Rattus norvegicus Pex5l (PEX5-related protein)

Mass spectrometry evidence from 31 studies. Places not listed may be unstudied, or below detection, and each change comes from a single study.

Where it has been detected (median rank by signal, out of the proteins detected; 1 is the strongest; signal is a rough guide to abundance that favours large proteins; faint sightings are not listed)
- cerebellar white matter [rank 800 of 4900 (1 study)]
- frontal cortex [rank 870 of 5800 (2 studies, 630 to 1100)]
- spinal cord [rank 1400 of 5500 (4 studies, 860 to 2300)]
- neocortex [rank 1100 of 3300 (1 study)]
- hippocampus [rank 1300 of 4800 (7 studies, 800 to 1900)]
- trigeminal ganglion [rank 1300 of 4800 (1 study)]
- lateral septum [rank 1500 of 3800 (1 study)]
- medial amygdala [rank 1700 of 4500 (1 study)]
- nucleus accumbens [rank 2200 of 5900 (2 studies)]
- cerebellum molecular layer [rank 2100 of 5100 (1 study)]
- brain [rank 1800 of 3300 (5 studies, 900 to 2200)]
- medial prefrontal cortex [rank 2300 of 4500 (1 study)]
- cerebral cortex [rank 2100 of 3900 (1 study)]
- neurointermediate lobe of pituitary [rank 3200 of 7300 (2 studies, 2900 to 3500)]
- cultured neuronal cells [rank 4000 of 6300 (1 study)]
- INS-1E cells [rank 6100 of 10000 (1 study)]

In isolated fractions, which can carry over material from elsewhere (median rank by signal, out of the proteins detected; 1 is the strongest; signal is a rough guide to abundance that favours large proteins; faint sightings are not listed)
- frontal cortex, synaptosomes [rank 930 of 6700 (1 study)]

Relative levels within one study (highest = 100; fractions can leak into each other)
- brain 100, testis 7

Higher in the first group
- Fbxw7 siRNA knockdown vs non-targeting control siRNA [rat primary oligodendrocyte precursor cells differentiated into oligodendrocytes in culture for 72 h after siRNA electroporation]: 1.7× (n=5)
- ATG5 knockout vs wild type [rat PC12 cells (total cell lysate)]: 6.3× (n=3)

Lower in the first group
- thapsigargin 200 nM (16 h) vs untreated [rat INS-1E insulinoma cells]: 1.4× (n=2)
- thapsigargin 200 nM (24 h) vs untreated [rat INS-1E insulinoma cells]: 1.5× (n=2)

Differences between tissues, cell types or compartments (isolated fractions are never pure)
- liver vs brain [Rattus norvegicus]: quantified only in brain (n=8, technical repeats)